**Protein content of normal human intestinal tissue [1-239 of 2151]**

These are surgical samples of human intestine that were not subjected to experimental ischemia-reperfusion. They serve as the baseline for tracking how the gut proteome responds to loss and restoration of blood flow. The whole tissue was lysed and digested, so all layers of the intestinal wall contribute, from the absorptive epithelium to the muscle coat.

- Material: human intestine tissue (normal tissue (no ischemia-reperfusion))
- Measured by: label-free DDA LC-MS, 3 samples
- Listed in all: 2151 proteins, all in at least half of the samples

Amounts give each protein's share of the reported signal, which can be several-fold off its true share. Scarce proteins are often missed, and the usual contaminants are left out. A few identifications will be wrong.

| Rank | Gene name | Accession | Name | Share (ppm) |
| --- | --- | --- | --- | --- |
| 1 | HBB | P68871 | Hemoglobin subunit beta | 34000 |
| 2 | ALB | P02768 | Albumin | 31000 |
| 3 | HBA1 | P69905 | Hemoglobin subunit alpha | 31000 |
| 4 | ACTA2 | P62736 | Actin, aortic smooth muscle | 14000 |
| 5 | TPM1 | P09493 | Tropomyosin alpha-1 chain | 12000 |
| 6 | H2BC13/H2BC9/H2BC15/… | Q99880 | Histone H2B type 1-L | 11000 |
| 7 | HP | P00738 | Haptoglobin | 10000 |
| 8 | CALM3/CALM2/CALM1 | P0DP25 | Calmodulin-3 | 10000 |
| 9 | TPM3 | P06753 | Tropomyosin alpha-3 chain | 9900 |
| 10 | ACTG1 | P63261 | Actin, cytoplasmic 2 | 8800 |
| 11 | MT2A | P02795 | Metallothionein-2 | 8600 |
| 12 | IGHG1 | P01857 | Immunoglobulin heavy constant gamma 1 | 8600 |
| 13 | MYL6 | P60660 | Myosin light polypeptide 6 | 8500 |
| 14 | H2AC18/H2AC20 | Q6FI13 | Histone H2A type 2-A | 8300 |
| 15 | APOA1 | P02647 | Apolipoprotein A-I | 8000 |
| 16 | P0DOX7 | P0DOX7 | Immunoglobulin kappa light chain | 7600 |
| 17 | TAGLN | Q01995 | Transgelin | 7500 |
| 18 | FABP1 | P07148 | Fatty acid-binding protein, liver | 7300 |
| 19 | IGLL5/IGLC1 | P0DOX8 | Immunoglobulin lambda-1 light chain | 7300 |
| 20 | CLCA1 | A8K7I4 | Calcium-activated chloride channel regulator 1 | 6800 |
| 21 | PTMA | P06454 | Prothymosin alpha | 6600 |
| 22 | S100A6 | P06703 | Protein S100-A6 | 6600 |
| 23 | SERPINA1 | P01009 | Alpha-1-antitrypsin | 6100 |
| 24 | FGA | P02671 | Fibrinogen alpha chain | 6100 |
| 25 | APOA4 | P06727 | Apolipoprotein A-IV | 6000 |
| 26 | TPI1 | P60174 | Triosephosphate isomerase | 5800 |
| 27 | CNN1 | P51911 | Calponin-1 | 5600 |
| 28 | SOD1 | P00441 | Superoxide dismutase [Cu-Zn] | 5400 |
| 29 | HBD | P02042 | Hemoglobin subunit delta | 5400 |
| 30 | IGHA1 | P01876 | Immunoglobulin heavy constant alpha 1 | 5100 |
| 31 | MYL9 | P24844 | Myosin regulatory light polypeptide 9 | 4600 |
| 32 | DEFA6 | Q01524 | Defensin-6 | 4400 |
| 33 | SI | P14410 | Sucrase-isomaltase, intestinal | 4400 |
| 34 | TF | P02787 | Serotransferrin | 4400 |
| 35 | APOC3 | P02656 | Apolipoprotein C-III | 4400 |
| 36 | CALD1 | Q05682 | Caldesmon | 4200 |
| 37 | IGHG2 | P01859 | Immunoglobulin heavy constant gamma 2 | 4200 |
| 38 | TXN | P10599 | Thioredoxin | 4200 |
| 39 | ORM1 | P02763 | Alpha-1-acid glycoprotein 1 | 4200 |
| 40 | PEBP1 | P30086 | Phosphatidylethanolamine-binding protein 1 | 3800 |
| 41 | H4C1 | P62805 | Histone H4 | 3800 |
| 42 | RBP2 | P50120 | Retinol-binding protein 2 | 3700 |
| 43 | ADIRF | Q15847 | Adipogenesis regulatory factor | 3700 |
| 44 | GAPDH | P04406 | Glyceraldehyde-3-phosphate dehydrogenase | 3600 |
| 45 | PPIA | P62937 | Peptidyl-prolyl cis-trans isomerase A | 3600 |
| 46 | ALDOB | P05062 | Fructose-bisphosphate aldolase B | 3400 |
| 47 | ANPEP | P15144 | Aminopeptidase N | 3400 |
| 48 | RPLP2 | P05387 | Large ribosomal subunit protein P2 | 3300 |
| 49 | APOA2 | P02652 | Apolipoprotein A-II | 3200 |
| 50 | MYH11 | P35749 | Myosin-11 | 3100 |
| 51 | VIM | P08670 | Vimentin | 3100 |
| 52 | APOC2 | P02655 | Apolipoprotein C-II | 3100 |
| 53 | LGALS4 | P56470 | Galectin-4 | 3000 |
| 54 | CSRP1 | P21291 | Cysteine and glycine-rich protein 1 | 3000 |
| 55 | DBI | P07108 | Acyl-CoA-binding protein | 2900 |
| 56 | PDLIM1 | O00151 | PDZ and LIM domain protein 1 | 2900 |
| 57 | HMGB1/HMGB1P1 | P09429 | High mobility group protein B1 | 2900 |
| 58 | DEFA5 | Q01523 | Defensin alpha 5 | 2800 |
| 59 | MYLK | Q15746 | Myosin light chain kinase, smooth muscle | 2800 |
| 60 | COX5A | P20674 | Cytochrome c oxidase subunit 5A, mitochondrial | 2800 |
| 61 | RPS27A/UBC/UBB/… | P62979 | Ubiquitin-ribosomal protein eS31 fusion protein | 2800 |
| 62 | P4HB | P07237 | Protein disulfide-isomerase | 2700 |
| 63 | HSPE1 | P61604 | 10 kDa heat shock protein, mitochondrial | 2700 |
| 64 | AHNAK | Q09666 | Neuroblast differentiation-associated protein AHNAK | 2700 |
| 65 | NHERF1 | O14745 | Na(+)/H(+) exchange regulatory cofactor NHE-RF1 | 2700 |
| 66 | LUM | P51884 | Lumican | 2700 |
| 67 | GSTA1/GSTA3 | P08263 | Glutathione S-transferase A1 | 2700 |
| 68 | JCHAIN | P01591 | Immunoglobulin J chain | 2600 |
| 69 | TMSB10 | P63313 | Thymosin beta-10 | 2600 |
| 70 | H1-2 | P16403 | Histone H1.2 | 2600 |
| 71 | CDH17 | Q12864 | Cadherin-17 | 2600 |
| 72 | AHSG | P02765 | Alpha-2-HS-glycoprotein | 2500 |
| 73 | LASP1 | Q14847 | LIM and SH3 domain protein 1 | 2500 |
| 74 | FCGBP | Q9Y6R7 | IgGFc-binding protein | 2500 |
| 75 | ATP5PF | P18859 | ATP synthase peripheral stalk subunit F6, mitochondrial | 2500 |
| 76 | FGG | P02679 | Fibrinogen gamma chain | 2500 |
| 77 | TPD52 | P55327 | Tumor protein D52 | 2500 |
| 78 | CHGA | P10645 | Chromogranin-A | 2500 |
| 79 | ALDOA | P04075 | Fructose-bisphosphate aldolase A | 2400 |
| 80 | LGALS1 | P09382 | Galectin-1 | 2400 |
| 81 | CRIP1 | P50238 | Cysteine-rich protein 1 | 2400 |
| 82 | FABP2 | P12104 | Fatty acid-binding protein, intestinal | 2400 |
| 83 | PAG1 | Q9NWQ8 | Phosphoprotein associated with glycosphingolipid-enriched microdomains 1 | 2400 |
| 84 | DES | P17661 | Desmin | 2300 |
| 85 | FGB | P02675 | Fibrinogen beta chain | 2300 |
| 86 | TUBB4B | P68371 | Tubulin beta-4B chain | 2300 |
| 87 | TFF3 | Q07654 | Trefoil factor 3 | 2300 |
| 88 | MPO | P05164 | Myeloperoxidase | 2300 |
| 89 | PRDX1 | Q06830 | Peroxiredoxin-1 | 2300 |
| 90 | EEF1A1/EEF1A1P5 | P68104 | Elongation factor 1-alpha 1 | 2300 |
| 91 | S100A9 | P06702 | Protein S100-A9 | 2200 |
| 92 | PRDX2 | P32119 | Peroxiredoxin-2 | 2100 |
| 93 | APOC1 | P02654 | Apolipoprotein C-I | 2100 |
| 94 | TPM4 | P67936 | Tropomyosin alpha-4 chain | 2100 |
| 95 | H3C1/H3-3A/H3C15/… | P68431 | Histone H3.1 | 2100 |
| 96 | COL1A1 | P02452 | Collagen alpha-1(I) chain | 2000 |
| 97 | PFN1 | P07737 | Profilin-1 | 2000 |
| 98 | COL1A2 | P08123 | Collagen alpha-2(I) chain | 2000 |
| 99 | ANXA2/ANXA2P2 | P07355 | Annexin A2 | 2000 |
| 100 | PDIA3 | P30101 | Protein disulfide-isomerase A3 | 2000 |
| 101 | TMSB4X | P62328 | Thymosin beta-4 | 2000 |
| 102 | MYH9 | P35579 | Myosin-9 | 2000 |
| 103 | LDHA | P00338 | L-lactate dehydrogenase A chain | 1900 |
| 104 | PKP3 | Q9Y446 | Plakophilin-3 | 1900 |
| 105 | KRT8 | P05787 | Keratin, type II cytoskeletal 8 | 1900 |
| 106 | HSP90B1 | P14625 | Endoplasmin | 1800 |
| 107 | YWHAE | P62258 | 14-3-3 protein epsilon | 1800 |
| 108 | SERBP1 | Q8NC51 | SERPINE1 mRNA-binding protein 1 | 1800 |
| 109 | TSPAN8 | P19075 | Tetraspanin-8 | 1800 |
| 110 | MIF | P14174 | Macrophage migration inhibitory factor | 1800 |
| 111 | FLNA | P21333 | Filamin-A | 1800 |
| 112 | HMGN2 | P05204 | Non-histone chromosomal protein HMG-17 | 1700 |
| 113 | CFL1 | P23528 | Cofilin-1 | 1700 |
| 114 | LGALS3 | P17931 | Galectin-3 | 1700 |
| 115 | HSPB1 | P04792 | Heat shock protein beta-1 | 1700 |
| 116 | COX5B | P10606 | Cytochrome c oxidase subunit 5B, mitochondrial | 1700 |
| 117 | YWHAZ | P63104 | 14-3-3 protein zeta/delta | 1700 |
| 118 | HNRNPA2B1 | P22626 | Heterogeneous nuclear ribonucleoproteins A2/B1 | 1700 |
| 119 | UBE2L3/UBE2L5 | P68036 | Ubiquitin-conjugating enzyme E2 L3 | 1600 |
| 120 | ENO1 | P06733 | Alpha-enolase | 1600 |
| 121 | LCT | P09848 | Lactase/phlorizin hydrolase | 1600 |
| 122 | S100A8 | P05109 | Protein S100-A8 | 1600 |
| 123 | ORM2 | P19652 | Alpha-1-acid glycoprotein 2 | 1600 |
| 124 | IGLC3/IGLC2/IGLC6 | P0DOY3 | Immunoglobulin lambda constant 3 | 1600 |
| 125 | CA1 | P00915 | Carbonic anhydrase 1 | 1600 |
| 126 | NPM1 | P06748 | Nucleophosmin | 1600 |
| 127 | SMIM24 | O75264 | Small integral membrane protein 24 | 1500 |
| 128 | ADH1B | P00325 | All-trans-retinol dehydrogenase [NAD(+)] ADH1B | 1500 |
| 129 | DCN | P07585 | Decorin | 1500 |
| 130 | MYL12B/MYL12A | O14950 | Myosin regulatory light chain 12B | 1500 |
| 131 | HPX | P02790 | Hemopexin | 1500 |
| 132 | MAOA | P21397 | Amine oxidase [flavin-containing] A | 1500 |
| 133 | TUBA1C | Q9BQE3 | Tubulin alpha-1C chain | 1500 |
| 134 | AGR2 | O95994 | Anterior gradient protein 2 homolog | 1400 |
| 135 | HINT1 | P49773 | Adenosine 5'-monophosphoramidase HINT1 | 1400 |
| 136 | RRBP1 | Q9P2E9 | Ribosome-binding protein 1 | 1400 |
| 137 | SFN | P31947 | 14-3-3 protein sigma | 1400 |
| 138 | CBR1 | P16152 | Carbonyl reductase [NADPH] 1 | 1400 |
| 139 | TTR | P02766 | Transthyretin | 1400 |
| 140 | HSPA5 | P11021 | Endoplasmic reticulum chaperone BiP | 1400 |
| 141 | MTTP | P55157 | Microsomal triglyceride transfer protein large subunit | 1400 |
| 142 | EEF1B2 | P24534 | Elongation factor 1-beta | 1400 |
| 143 | UQCRFS1/UQCRFS1P1 | P47985 | Cytochrome b-c1 complex subunit Rieske, mitochondrial | 1400 |
| 144 | CES2 | O00748 | Cocaine esterase | 1300 |
| 145 | COX6B1 | P14854 | Cytochrome c oxidase subunit 6B1 | 1300 |
| 146 | HSPB6 | O14558 | Heat shock protein beta-6 | 1300 |
| 147 | S100G | P29377 | Protein S100-G | 1300 |
| 148 | SUMO2 | P61956 | Small ubiquitin-related modifier 2 | 1300 |
| 149 | FBN1 | P35555 | Fibrillin-1 | 1300 |
| 150 | GC | P02774 | Vitamin D-binding protein | 1300 |
| 151 | UQCRB | P14927 | Cytochrome b-c1 complex subunit 7 | 1300 |
| 152 | FBP1 | P09467 | Fructose-1,6-bisphosphatase 1 | 1300 |
| 153 | SRSF7 | Q16629 | Serine/arginine-rich splicing factor 7 | 1300 |
| 154 | DMBT1 | Q9UGM3 | Scavenger receptor cysteine-rich domain-containing protein DMBT1 | 1300 |
| 155 | H1-5 | P16401 | Histone H1.5 | 1300 |
| 156 | CD59 | P13987 | CD59 glycoprotein | 1200 |
| 157 | SLC25A5 | P05141 | ADP/ATP translocase 2 | 1200 |
| 158 | PSAP | P07602 | Prosaposin | 1200 |
| 159 | PGAM1 | P18669 | Phosphoglycerate mutase 1 | 1200 |
| 160 | CALR | P27797 | Calreticulin | 1200 |
| 161 | TAGLN2 | P37802 | Transgelin-2 | 1200 |
| 162 | MZB1 | Q8WU39 | Marginal zone B- and B1-cell-specific protein | 1200 |
| 163 | SAA1 | P0DJI8 | Serum amyloid A-1 protein | 1200 |
| 164 | MME | P08473 | Neprilysin | 1200 |
| 165 | KRT19 | P08727 | Keratin, type I cytoskeletal 19 | 1200 |
| 166 | ALDH1A1 | P00352 | Aldehyde dehydrogenase 1A1 | 1200 |
| 167 | HNRNPD | Q14103 | Heterogeneous nuclear ribonucleoprotein D0 | 1100 |
| 168 | SH3BGRL3 | Q9H299 | SH3 domain-binding glutamic acid-rich-like protein 3 | 1100 |
| 169 | PLIN3 | O60664 | Perilipin-3 | 1100 |
| 170 | PGK1 | P00558 | Phosphoglycerate kinase 1 | 1100 |
| 171 | CKB | P12277 | Creatine kinase B-type | 1100 |
| 172 | AKR1B10 | O60218 | Aldo-keto reductase family 1 member B10 | 1100 |
| 173 | RPS19 | P39019 | Small ribosomal subunit protein eS19 | 1100 |
| 174 | ACTN4 | O43707 | Alpha-actinin-4 | 1100 |
| 175 | CRIP2 | P52943 | Cysteine-rich protein 2 | 1100 |
| 176 | MUC2 | Q02817 | Mucin-2 | 1100 |
| 177 | UQCRH/UQCRHL | P07919 | Cytochrome b-c1 complex subunit 6, mitochondrial | 1100 |
| 178 | ACE | P12821 | Angiotensin-converting enzyme | 1100 |
| 179 | MUC13 | Q9H3R2 | Mucin-13 | 1000 |
| 180 | PIGR | P01833 | Polymeric immunoglobulin receptor | 1000 |
| 181 | ATP5F1D | P30049 | ATP synthase F(1) complex subunit delta, mitochondrial | 1000 |
| 182 | ATP5F1A | P25705 | ATP synthase F(1) complex subunit alpha, mitochondrial | 1000 |
| 183 | HDGF | P51858 | Hepatoma-derived growth factor | 1000 |
| 184 | ATP1A1 | P05023 | Sodium/potassium-transporting ATPase subunit alpha-1 | 1000 |
| 185 | ATP5F1B | P06576 | ATP synthase F(1) complex subunit beta, mitochondrial | 1000 |
| 186 | DDT/DDTL | P30046 | D-dopachrome decarboxylase | 1000 |
| 187 | ALYREF | Q86V81 | THO complex subunit 4 | 1000 |
| 188 | A2M | P01023 | Alpha-2-macroglobulin | 990 |
| 189 | TPM2 | P07951 | Tropomyosin beta chain | 990 |
| 190 | PRKCSH | P14314 | Glucosidase 2 subunit beta | 990 |
| 191 | PARK7 | Q99497 | Parkinson disease protein 7 | 980 |
| 192 | ATP5IF1 | Q9UII2 | ATPase inhibitor, mitochondrial | 980 |
| 193 | YWHAB | P31946 | 14-3-3 protein beta/alpha | 980 |
| 194 | MDH1 | P40925 | Malate dehydrogenase, cytoplasmic | 970 |
| 195 | CLU | P10909 | Clusterin | 970 |
| 196 | CTTN | Q14247 | Src substrate cortactin | 970 |
| 197 | TUBB8 | Q3ZCM7 | Tubulin beta-8 chain | 970 |
| 198 | FABP5 | Q01469 | Fatty acid-binding protein 5 | 960 |
| 199 | VIL1 | P09327 | Villin-1 | 960 |
| 200 | HLA-B | P01889 | HLA class I histocompatibility antigen, B alpha chain | 960 |
| 201 | CLTB | P09497 | Clathrin light chain B | 950 |
| 202 | SRSF3 | P84103 | Serine/arginine-rich splicing factor 3 | 950 |
| 203 | DPP4 | P27487 | Dipeptidyl peptidase 4 | 950 |
| 204 | HMGB2 | P26583 | High mobility group protein B2 | 950 |
| 205 | HSP90AA1 | P07900 | Heat shock protein HSP 90-alpha | 930 |
| 206 | C3 | P01024 | Complement C3 | 930 |
| 207 | COL6A2 | P12110 | Collagen alpha-2(VI) chain | 920 |
| 208 | TLN1 | Q9Y490 | Talin-1 | 920 |
| 209 | H2BC3/H2BC21/H2BC17/… | P33778 | Histone H2B type 1-B | 910 |
| 210 | KRT20 | P35900 | Keratin, type I cytoskeletal 20 | 910 |
| 211 | HNRNPC | P07910 | Heterogeneous nuclear ribonucleoproteins C1/C2 | 910 |
| 212 | ALPI | P09923 | Intestinal-type alkaline phosphatase | 910 |
| 213 | CHMP4B | Q9H444 | Charged multivesicular body protein 4b | 910 |
| 214 | COX6C | P09669 | Cytochrome c oxidase subunit 6C | 900 |
| 215 | PKM | P14618 | Pyruvate kinase PKM | 890 |
| 216 | RPS21 | P63220 | Small ribosomal subunit protein eS21 | 890 |
| 217 | BSG | P35613 | Basigin | 880 |
| 218 | EZR | P15311 | Ezrin | 880 |
| 219 | IGHM | P01871 | Immunoglobulin heavy constant mu | 880 |
| 220 | MGAM | O43451 | Maltase-glucoamylase | 880 |
| 221 | CP | P00450 | Ceruloplasmin | 880 |
| 222 | GSTP1 | P09211 | Glutathione S-transferase P | 880 |
| 223 | COX17 | Q14061 | Cytochrome c oxidase copper chaperone | 860 |
| 224 | RHOA | P61586 | Transforming protein RhoA | 860 |
| 225 | HMGN1 | P05114 | Non-histone chromosomal protein HMG-14 | 860 |
| 226 | EPCAM | P16422 | Epithelial cell adhesion molecule | 850 |
| 227 | PSME1 | Q06323 | Proteasome activator complex subunit 1 | 840 |
| 228 | CAST | P20810 | Calpastatin | 840 |
| 229 | CYB5A | P00167 | Cytochrome b5 | 840 |
| 230 | SYNPO2 | Q9UMS6 | Synaptopodin-2 | 840 |
| 231 | MISP | Q8IVT2 | Mitotic interactor and substrate of PLK1 | 830 |
| 232 | ATP1B1 | P05026 | Sodium/potassium-transporting ATPase subunit beta-1 | 830 |
| 233 | HLA-A | P04439 | HLA class I histocompatibility antigen, A alpha chain | 830 |
| 234 | GIP | P09681 | Gastric inhibitory polypeptide | 820 |
| 235 | HEBP1 | Q9NRV9 | Heme-binding protein 1 | 820 |
| 236 | S100A14 | Q9HCY8 | Protein S100-A14 | 790 |
| 237 | SEC61B | P60468 | Protein transport protein Sec61 subunit beta | 790 |
| 238 | TKFC | Q3LXA3 | Triokinase/FMN cyclase | 780 |
| 239 | PPP1R2/PPP1R2B | P41236 | Protein phosphatase inhibitor 2 | 770 |

Blood and plasma proteins such as hemoglobin, albumin, haptoglobin, fibrinogen and immunoglobulins rank highest, as expected for a well-perfused tissue. Smooth muscle proteins (ACTA2, TAGLN, calponin CNN1, MYH11 and caldesmon) reflect the muscular layer. Epithelial products mark the absorptive lining: FABP1, APOA4, RBP2, ALDOB, sucrase-isomaltase and aminopeptidase N. Goblet-cell CLCA1 and Paneth-cell defensin-6 are also present. Values are each protein's share of the total signal, not absolute amounts.